## Canis lupus C2CD2L C2CD2 like [E2RQ88]

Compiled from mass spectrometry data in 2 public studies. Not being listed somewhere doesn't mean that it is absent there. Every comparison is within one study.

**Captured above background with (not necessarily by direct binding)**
• OSBP-TurboID vs wild-type cells without TurboID — streptavidin pull-downs from canine MDCK cells stably expressing OSBP-TurboID-HA vs streptavidin pull-downs from wild-type canine MDCK cells without TurboID — quantified only in DMSO (n=3)
• claudin 1 pull-down vs GFP alone — anti-GFP pull-downs from MDCK-C7 cells expressing tagged human claudins or GFP — 2.1-fold (n=4)
• claudin 15 pull-down vs GFP alone — anti-GFP pull-downs from MDCK-C7 cells expressing tagged human claudins or GFP — quantified only in Claudin 15 (n=4)